DG O-18:1_22:6

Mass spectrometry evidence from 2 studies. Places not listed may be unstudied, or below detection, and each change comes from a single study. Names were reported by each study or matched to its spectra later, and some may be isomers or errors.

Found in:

* brain (Mus musculus)  1 study
* kidney (Mus musculus)  1 study
* small intestine (Mus musculus)  1 study
* mPDAC1 cells (Mus musculus)  1 study
* pancreatic cancer cells (Mus musculus)  1 study

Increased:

* mouse pancreatic ductal adenocarcinoma mPDAC1 cells cultured in TIFM supplemented with arginine (1.149 mM); alpha-eleostearic acid (50 uM, 24 h) vs vehicle, in TIFM plus arginine: 2.4× (n=3)
* mouse mPDAC1 pancreatic cancer cells cultured in TIFM (tumor interstitial fluid medium); tung oil-BSA vs fatty acid-free BSA, cells in TIFM: 5.3× (n=3)
* KrasG12D; Trp53-null mouse pancreatic ductal adenocarcinoma cells (mPDAC1) cultured in TIFM supplemented with 1.149 mM arginine vs KrasG12D; Trp53-null mouse pancreatic ductal adenocarcinoma cells (mPDAC1) cultured in TIFM; arginine supplementation (1.149 mM) vs none, in TIFM with lipid-replete serum: 2.8× (n=3)

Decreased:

* KrasG12D; Trp53-null mouse pancreatic ductal adenocarcinoma cells (mPDAC1) cultured in RPMI-1640; lipid-depleted vs lipid-replete serum, in RPMI: 2.1× (n=3)